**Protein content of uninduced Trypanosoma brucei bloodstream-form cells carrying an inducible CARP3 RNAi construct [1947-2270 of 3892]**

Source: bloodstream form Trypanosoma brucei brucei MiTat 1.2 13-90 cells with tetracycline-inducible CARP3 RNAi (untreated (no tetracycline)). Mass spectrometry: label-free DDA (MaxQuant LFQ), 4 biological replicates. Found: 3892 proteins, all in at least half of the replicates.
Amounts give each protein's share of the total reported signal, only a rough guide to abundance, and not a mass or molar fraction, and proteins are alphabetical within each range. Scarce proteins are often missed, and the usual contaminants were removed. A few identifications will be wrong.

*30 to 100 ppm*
Gene name	Description
Tb11.v5.0564	protein kinase, putative
Tb927.1.1530	STE group serine/threonine-protein kinase, putative
Tb927.1.1730	Polyadenylation mediator complex protein PAMC1, putative
Tb927.1.2580	exosome-associated protein 1
Tb927.1.2600	pumilio/PUF RNA binding protein 9
Tb927.1.2730	conserved protein, unknown function
Tb927.1.4650	cyclin-like F-box protein 2
Tb927.1.750	Metal-binding domain-containing protein
Tb927.10.10630	hypothetical protein, conserved
Tb927.10.11800	Axonemal inner arm dynein light chain, putative
Tb927.10.11870	Guide RNA binding complex protein 5
Tb927.10.12430	Noc2p family, putative
Tb927.10.1320	hypothetical protein, conserved
Tb927.10.13660	Domain of unknown function DUF21, putative
Tb927.10.14330	Utp14 protein, putative
Tb927.10.14380	Hsp70 protein, putative
Tb927.10.14910	Sarcalumenin, putative
Tb927.10.15130	Vesicle-trafficking protein SEC22, putative
Tb927.10.15430	Ankyrin repeats (3 copies), putative
Tb927.10.15710	mitochondrial carrier protein
Tb927.10.16190	procyclic-enriched flagellar receptor adenylate cyclase 2
Tb927.10.2130	Vps51/Vps67, putative
Tb927.10.310	pumillio/PUF RNA binding protein 3
Tb927.10.3230	CMGC/MAPK protein kinase, putative
Tb927.10.3820	hypothetical protein, conserved
Tb927.10.4770	phosphatidylinositol-4-phosphate 5-kinase, putative
Tb927.10.5860	hypothetical protein, conserved
Tb927.10.5990	Centrosomal protein of 57 kDa, putative
Tb927.10.720	Flagellum attachment zone protein 24
Tb927.10.7810	Pre-rRNA-processing protein ESF1, putative
Tb927.10.7990	replication factor C subunit 3, putative
Tb927.10.8640	Galactose oxidase, central domain containing protein, putative
Tb927.10.9780	ATP-dependent DEAD/H RNA helicase, putative
Tb927.11.10020	short-chain dehydrogenase, putative
Tb927.11.10220	hypothetical protein, conserved
Tb927.11.10230	RNA polymerase-associated protein CDC73, putative
Tb927.11.10370	glycosyl hydrolase-like protein
Tb927.11.11700	nucleotidyl transferase, putative
Tb927.11.12380	hypothetical protein, conserved
Tb927.11.13060	translation-associated element 2, putative
Tb927.11.13300	Intraflagellar transport protein 25
Tb927.11.15120	hypothetical protein, conserved
Tb927.11.16540	Roadblock/LC7 domain containing protein, putative
Tb927.11.2380	phosphoglycerate kinase, putative
Tb927.11.3290	Tripartite attachment complex protein 166
Tb927.11.3790	hypothetical protein, conserved
Tb927.11.4380	ATP-dependent RNA helicase, putative
Tb927.11.4950	hypothetical protein, conserved
Tb927.11.540	ABC transporter, mitochondrial, putative
Tb927.11.5890	Domain of unknown function (DUF4505), putative
Tb927.11.6280	pyruvate phosphate dikinase
Tb927.11.7550	hypothetical protein, conserved
Tb927.11.8270	hypothetical protein, conserved
Tb927.11.9550	replication factor C, subunit 4, putative
Tb927.11.9960	Protein of unknown function (DUF2870), putative
Tb927.2.1330	retrotransposon hot spot protein 6 (RHS6), degenerate
Tb927.2.2460	ubiquitin-conjugating enzyme E2, putative
Tb927.2.2860	hypothetical protein, conserved
Tb927.2.2950	Nop14-like family, putative
Tb927.2.3180	kinetoplast polyadenylation/uridylation factor 1
Tb927.2.4050	hypothetical protein, conserved
Tb927.2.4390	double-strand break repair protein MRE11
Tb927.2.4410	Eukaryotic protein of unknown function (DUF846), putative
Tb927.2.4540	Small nuclear ribonucleoprotein-associated protein B (snRNP-B) (Sm protein B) (Sm-B) (SmB), putative
Tb927.3.1140	Surp module, putative
Tb927.3.1260	hypothetical protein, conserved
Tb927.3.1690	Mitochondrial ATP synthase subunit, putative
Tb927.3.1970	phosphopantothenoylcysteine synthetase, putative
Tb927.3.2180	Mitochondrial ATP synthase subunit, putative
Tb927.3.3060	hypothetical protein, conserved
Tb927.3.3590	U3 small nucleolar ribonucleoprotein protein MPP10, putative
Tb927.3.4230	serine peptidase, clan SB, family S8-like protein
Tb927.3.4910	signal peptide peptidase, putative
Tb927.3.690	CMGC/RCK protein kinase, putative
Tb927.4.1870	Serine/threonine-protein phosphatase 2A catalytic subunit, putative
Tb927.4.2320	hypothetical protein, conserved
Tb927.4.2850	hypothetical protein, conserved
Tb927.4.2920	hypothetical protein, conserved
Tb927.4.3370	hypothetical protein, conserved
Tb927.4.3670	CBF/Mak21 family, putative
Tb927.4.380	WD domain, G-beta repeat, putative
Tb927.5.3610	adaptor complex protein (AP) 3 delta subunit 1, putative
Tb927.6.1430	hypothetical protein, conserved
Tb927.6.1530	Glutamine amidotransferase class-I, putative
Tb927.6.2710	hypothetical protein, conserved
Tb927.6.3280	cyclosome subunit 1, putative
Tb927.7.1080	hypothetical protein, conserved
Tb927.7.1430	leucine-rich repeat protein (LRRP), putative
Tb927.7.2330	Protein of unknown function (DUF1663), putative
Tb927.7.280	cyclophilin-type peptidyl-prolyl cis-trans isomerase, putative
Tb927.7.3400	MORN repeat, putative
Tb927.7.3750	TFIIF-stimulated CTD phosphatase, putative
Tb927.7.4100	Domain of unknown function (DUF4201), putative
Tb927.7.4250	hypothetical protein, conserved
Tb927.7.4340	Protein of unknown function (DUF1253), putative
Tb927.7.4750	hypothetical protein, conserved
Tb927.7.4870	hypothetical protein, conserved
Tb927.7.5770	Nuclear Dbf2-related kinase
Tb927.7.650	Nucleolar protein 105
Tb927.7.6820	hypothetical protein, conserved
Tb927.7.7140	Vta1 like, putative
Tb927.7.830	telomerase-associated protein, putative
Tb927.7.930	zinc finger CCCH domain containing protein 17
Tb927.7.990	chaperone protein DnaJ, putative
Tb927.8.1090	
Tb927.8.1980	Beta propeller protein 1
Tb927.8.2200	terbinafine resistance locus protein (yip1), putative
Tb927.8.2620	SUMO-interacting motif-containing protein
Tb927.8.2660	Galactose oxidase, central domain containing protein, putative
Tb927.8.3340	hypothetical protein, conserved
Tb927.8.4190	hypothetical protein, conserved
Tb927.8.5120	cytochrome c
Tb927.8.5380	ubiquitin fold modifier protein, putative
Tb927.8.6730	Enriched in surface-labeled proteome protein 24
Tb927.8.8310	chaperone protein DnaJ, putative
Tb927.9.10530	Flagellum attachment zone protein 4
Tb927.9.10920	kinetoplastid kinetochore protein 3
Tb927.9.12900	RNA polymerase-associated protein LEO1, putative
Tb927.9.13100	ankyrin repeat protein, putative
Tb927.9.2980	hypothetical protein, conserved
Tb927.9.3010	hypothetical protein, conserved
Tb927.9.3750	hypothetical protein, conserved
Tb927.9.3870	hypothetical protein, conserved
Tb927.9.4390	DNA-damage inducible protein DDI1-like protein
Tb927.9.4900	condensin subunit 1, putative
Tb927.9.6320	hypothetical protein, conserved
Tb927.9.9260	hypothetical protein, conserved
Tb927.9.9740	AMP deaminase, putative

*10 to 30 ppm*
Gene	Description
H2F2	REH2-associated factor 2
PIF5	ATP-dependent DNA helicase PIF5
Tb05.5K5.210	Uncharacterized protein
Tb11.v5.0624	retrotransposon hot spot protein (PHS), putative
Tb927.1.1620	ATP-dependent DEAD/H RNA helicase, putative
Tb927.1.1700	AATF protein, putative
Tb927.1.3250	Domain of unknown function (DUF4456), putative
Tb927.1.3450	Uncharacterized protein
Tb927.1.3910	Anaphase-promoting complex subunit CDC23
Tb927.1.4180	leucine-rich repeat protein (LRRP), putative
Tb927.10.10030	hypothetical protein, conserved
Tb927.10.11130	SET domain containing protein, putative
Tb927.10.1130	dynein arm light chain, axonemal, putative
Tb927.10.11780	hypothetical protein, conserved
Tb927.10.12240	3-ketoacyl-CoA reductase, putative
Tb927.10.12500	P-type H+-ATPase, putative
Tb927.10.12630	hypothetical protein, conserved
Tb927.10.12810	cholinephosphate cytidylyltransferase A, putative
Tb927.10.13010	cAMP-dependent protein kinase catalytic subunit 3
Tb927.10.13250	hypothetical protein, conserved
Tb927.10.13513	Dpy-30 motif containing protein, putative
Tb927.10.13730	60S ribosomal protein L7, putative
Tb927.10.13970	uracil-DNA glycosylase, putative
Tb927.10.14130	SRP19 protein, putative
Tb927.10.14690	syntaxin, putative
Tb927.10.15210	nuclear cap binding complex subunit CBP30
Tb927.10.15280	Domain of Unknown Function (DUF1042), putative
Tb927.10.15310	hypothetical protein, conserved
Tb927.10.15640	WD domain, G-beta repeat, putative
Tb927.10.1810	RING-H2 zinc finger, putative
Tb927.10.2040	STE group serine/threonine-protein kinase, putative
Tb927.10.210	GPI transamidase component GAA1
Tb927.10.2340	SNARE domain containing protein, putative
Tb927.10.2350	pyruvate dehydrogenase complex E3 binding protein, putative
Tb927.10.2650	hypothetical protein, conserved
Tb927.10.2700	predicted WD40 repeat protein
Tb927.10.2990	nuclear cap binding complex subunit CBP110
Tb927.10.3790	hypothetical protein, conserved
Tb927.10.4500	cap guanine-N7 methyltransferase
Tb927.10.6020	hypothetical protein, conserved
Tb927.10.6220	5-3 exoribonuclease D
Tb927.10.6440	phosphomannomutase
Tb927.10.6550	Poly(ADP-ribose) polymerase and DNA-Ligase Zn-finger region/Zinc-finger (CX5CX6HX5H) motif containing protein, putative
Tb927.10.6810	guanylate kinase, putative
Tb927.10.7470	RNA-binding protein, putative
Tb927.10.7630	transportin2- like protein
Tb927.10.810	Pentatricopeptide repeat protein (PPR), putative
Tb927.10.8420	Phosphatidylinositol 3-kinase tor1
Tb927.10.8730	ABC1 family, putative
Tb927.10.8790	OTU-like cysteine protease, putative
Tb927.10.8820	hook complex protein, conserved
Tb927.10.8910	Nucleoporin NUP181
Tb927.10.9970	hypothetical protein, conserved
Tb927.11.10010	vacuolar sorting-associated protein-like, putative
Tb927.11.10340	Serine/threonine-protein phosphatase PGAM5, mitochondrial, putative
Tb927.11.10380	hypothetical protein, conserved
Tb927.11.11280	hypothetical protein, conserved
Tb927.11.1250	Mitochondrial SSU ribosomal protein, putative
Tb927.11.13080	hypothetical protein, conserved
Tb927.11.1380	Right handed beta helix region/Periplasmic copper-binding protein (NosD), putative
Tb927.11.14490	RNA polymerase subunit, putative
Tb927.11.15180	hypothetical protein, conserved
Tb927.11.15375	hypothetical protein
Tb927.11.1750	hypothetical protein, conserved
Tb927.11.2120	CBF/Mak21 family, putative
Tb927.11.2140	cyclic nucleotide-binding domain containing protein, putative
Tb927.11.2800	hypothetical protein, conserved
Tb927.11.3340	RNA-binding protein 34, putative
Tb927.11.3350	phospholipid-transporting ATPase 1-like protein, putative
Tb927.11.3700	Uncharacterised ACR, YagE family COG1723, putative, unspecified product
Tb927.11.3830	hypothetical protein, conserved
Tb927.11.3900	glycosyltransferase family-like protein, putative
Tb927.11.4550	Domain of unknown function (DUF4200), putative
Tb927.11.5020	hypothetical protein, conserved
Tb927.11.6710	predicted tetratricopeptide repeat (TPR) protein
Tb927.11.6810	tubulin-tyrsoine ligase-like protein, putative
Tb927.11.6820	hypothetical protein, conserved
Tb927.11.7520	hypothetical protein, conserved
Tb927.11.7600	hypothetical protein, conserved
Tb927.11.7930	RNA polymerase B subunit RPB8, putative
Tb927.11.8310	class I transcription factor A, subunit 4
Tb927.11.8390	hypothetical protein, conserved
Tb927.11.940	
Tb927.11.9670	aminomethyltransferase, mitochondrial, putative
Tb927.2.2200	hypothetical protein, conserved
Tb927.2.3020	Component of motile flagella 76
Tb927.2.3720	ubiquitin-conjugating enzyme, putative
Tb927.2.4280	kinetoplastid-specific dual specificity phosphatase, putative
Tb927.2.4445	hypothetical protein, conserved
Tb927.2.4780	hypothetical protein, conserved
Tb927.2.4870	kinetoplastid-specific dual specificity phosphatase, putative
Tb927.2.5010	Meiotic cell cortex C-terminal pleckstrin homology, putative
Tb927.2.6220	adenosine transporter 2, putative
Tb927.3.1340	Nuclear cap-binding protein subunit 66
Tb927.3.1350	hypothetical protein, conserved
Tb927.3.3100	peptidyl-prolyl cis-trans isomerase NIMA-interacting 4, putative
Tb927.3.4000	clathrin coat assembly protein ap19, putative
Tb927.3.4030	hypothetical protein, conserved
Tb927.3.4120	hypothetical protein, conserved
Tb927.3.4140	hypothetical protein, conserved
Tb927.3.4420	hypothetical protein, conserved
Tb927.3.4620	AAA domain containing protein, putative
Tb927.3.4710	Flagellum attachment zone protein 23
Tb927.3.4920	LETM1 and EF-hand domain-containing protein 1, putative
Tb927.3.5640	nuclear transcription factor, putative
Tb927.3.960	protein transport protein Sec61 gamma subunit, putative
Tb927.4.1310	ZFP family member, putative
Tb927.4.1360	Glucose-6-phosphate 1-epimerase, putative
Tb927.4.1630	ribosomal RNA processing protein 6
Tb927.4.1660	mitochondrial carrier protein, putative
Tb927.4.2200	Sec7 domain containing protein, putative
Tb927.4.2230	dolichyl-P-Man:GDP-Man1GlcNAc2-PP-dolichyl alpha-1,3-mannosyltransferase, putative
Tb927.4.2990	hypothetical protein, conserved
Tb927.4.3160	dihydroxyacetone phosphate acyltransferase, putative
Tb927.4.3510	DNA-directed RNA polymerase subunit, putative
Tb927.4.4550	hypothetical protein, conserved
Tb927.4.4670	MYND finger, putative
Tb927.4.610	PX domain containing protein, putative
Tb927.4.620	hypothetical protein, conserved
Tb927.5.2590	Macro domain containing protein, putative
Tb927.5.2700	otubain cysteine peptidase, Clan CA, family C65, putative
Tb927.5.3190	hypothetical protein, conserved
Tb927.5.3230	hypothetical protein, conserved
Tb927.5.3240	hypothetical protein, conserved
Tb927.5.4050	hypothetical protein, conserved
Tb927.5.520	stomatin-like protein, putative
Tb927.6.1140	dolichyl-P-Man:GDP-Man5GlcNAc2-PP-dolichyl alpha-1,2-mannosyltransferase, putative
Tb927.6.1270	PITH domain-containing protein
Tb927.6.1850	quiescin sulfhydryl oxidase
Tb927.6.2010	acyl-CoA synthetase, putative
Tb927.6.2130	nuclear movement protein, putative
Tb927.6.2700	small nuclear ribonucleoprotein Sm-E
Tb927.6.2780	U3 small nuclear ribonucleoprotein (snRNP), putative
Tb927.6.3040	small GTP-binding protein Rab28, putative
Tb927.6.3120	chaperone protein DnaJ, putative
Tb927.6.3210	Adenylate kinase, nuclear
Tb927.6.3610	SET domain containing protein, putative
Tb927.6.3900	hypothetical protein, conserved
Tb927.6.4120	GTPase activating protein, putative
Tb927.6.740	ATP-dependent DEAH-box RNA helicase, putative
Tb927.7.1200	Protein of unknown function (DUF525), putative
Tb927.7.220	CDP-DAG synthase
Tb927.7.2310	DNA primase small subunit, putative
Tb927.7.2510	endoplasmatic reticulum retrieval protein, putative
Tb927.7.2540	ubiquitin-protein ligase, putative
Tb927.7.2740	hypothetical protein, conserved
Tb927.7.2750	calcium/calmodulin-dependent protein kinase, putative
Tb927.7.3080	Kinetochore interacting protein 4
Tb927.7.3160	Cytoplasmic dynein 1 heavy chain (DYNC1H1), putative
Tb927.7.3540	hypothetical protein, conserved
Tb927.7.4000	glutathione synthetase, putative
Tb927.7.4030	hypothetical protein, conserved
Tb927.7.4220	WD domain, G-beta repeat/Dip2/Utp12 Family, putative
Tb927.7.4390	threonine synthase, putative
Tb927.7.5300	C2 domain/Ankyrin repeats (3 copies), putative
Tb927.7.5820	Monooxygenase, putative
Tb927.7.640	hypothetical protein, conserved
Tb927.7.6690	Trypanosoma specific protein, unknown function
Tb927.8.1120	hypothetical protein, conserved
Tb927.8.1945	hypothetical protein
Tb927.8.2130	cyclic nucleotide-binding domain containing protein, putative
Tb927.8.2600	WD domain, G-beta repeat/BING4CT (NUC141) domain containing protein, putative
Tb927.8.2690	SET domain containing protein, putative
Tb927.8.2910	ER degradation-enhancing alpha-mannosidase-like protein 1, putative
Tb927.8.3650	folate transporter, putative
Tb927.8.3950	hypothetical protein, conserved
Tb927.8.4130	class I transcription factor A, subunit 5b
Tb927.8.4370	hypothetical protein, conserved
Tb927.8.4480	hypothetical protein, conserved
Tb927.8.5020	hypothetical protein, conserved
Tb927.8.5060	ADP-ribosylation factor-like protein 6
Tb927.8.5940	hypothetical protein, conserved
Tb927.8.6000	fatty acid desaturase, putative
Tb927.8.6950	roadblock/LC7 family member
Tb927.8.710	RNA-binding protein, putative
Tb927.9.10490	Component of motile flagella 56
Tb927.9.12830	hypothetical protein, conserved
Tb927.9.12880	STE20-like serine/threonine-protein kinase 2, putative
Tb927.9.14100	hypothetical protein, conserved
Tb927.9.14120	NLI interacting factor-like phosphatase, putative
Tb927.9.14230	hypothetical protein, conserved
Tb927.9.1700	btb/poz domain containing protein, putative
Tb927.9.2670	Engulfment and cell motility domain-containing protein
Tb927.9.3550	hypothetical protein, conserved
Tb927.9.4000	hypothetical protein, conserved
Tb927.9.4040	nicotinamidase, putative
Tb927.9.4230	fatty acyl CoA synthetase 4
Tb927.9.6060	ERV/ALR sulfhydryl oxidase domain-containing protein
Tb927.9.6360	hypothetical protein, conserved
Tb927.9.6450	peroxisomal membrane protein (Pex16), putative
Tb927.9.6880	cAMP-specific phosphodiesterase, putative
Tb927.9.7980	hypothetical protein, conserved
Tb927.9.8050	Protein of unknown function (DUF974), putative
Tb927.9.8240	hypothetical protein, conserved
Tb927.9.8780	tRNA nucleotidyltransferase, putative
Tb927.9.9010	SAC3/GANP/Nin1/mts3/eIF-3 p25 family, putative